## Mus musculus Nbl1 (Neuroblastoma suppressor of tumorigenicity 1)

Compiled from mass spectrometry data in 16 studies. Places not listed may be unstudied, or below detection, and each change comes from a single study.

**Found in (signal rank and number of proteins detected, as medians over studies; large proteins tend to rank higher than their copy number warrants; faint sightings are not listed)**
cerebrospinal fluid | #100 of 1500 (6 studies, 38 to 230)
urine | #640 of 1300 (2 studies, 160 to 1100)
sciatic nerve | #3700 of 5500 (2 studies, 3000 to 4400)

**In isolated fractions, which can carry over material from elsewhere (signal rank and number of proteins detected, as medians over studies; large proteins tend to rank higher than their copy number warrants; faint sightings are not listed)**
8661 pancreatic cancer cells, culture medium | #290 of 2600 (1 study)
blood serum, VLDL | #210 of 960 (1 study)
9091 pancreatic cancer cells, culture medium | #470 of 2700 (1 study)

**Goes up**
secreted proteins in concentrated culture supernatant of mouse 9091 pancreatic cancer cells | trametinib plus nintedanib (3 days) vs untreated | 1.7× (n=3)
secreted proteins in concentrated culture supernatant of mouse 9091 pancreatic cancer cells | trametinib plus nintedanib (7 days) vs untreated | 2.1× (n=3)
conditioned serum-free medium of differentiated C2C12 myotubes | insulin (10 nM, 6 h) vs untreated | 3.3× (n=5)
testes of postnatal day 14 mice | Stra8-Cre Rnu11 (U11 snRNA) knockout vs control | 1.7× (n=3)
24 h urine collections from adult LRP2(fl/fl);apoE-Cre mice | proximal tubule megalin deletion vs Cre-negative control, before cardiac arrest and CPR | 36× (n=2)

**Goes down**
bronchoalveolar lavage fluid of mice | LPS (48 h) vs unchallenged, wild type mice | 6.9×
bronchoalveolar lavage fluid of mice | LPS (48 h) vs unchallenged, mannose receptor knockout mice | 6.5×
conditioned medium of cultured pancreatic cancer cells derived from KPCP mouse tumors | BB94 vs DMSO | 1.5× (n=3)